**NCU05495 – Cyanovirin-N homolog, Neurospora crassa**

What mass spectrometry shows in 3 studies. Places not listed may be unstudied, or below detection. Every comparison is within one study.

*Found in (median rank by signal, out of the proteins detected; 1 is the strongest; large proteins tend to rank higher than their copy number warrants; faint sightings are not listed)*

• conidia [#790 of 3600 (1 study)]
• mycelium [#810 of 3600 (1 study)]
• cultured cells [#830 of 3200 (2 studies, 600 to 1100)]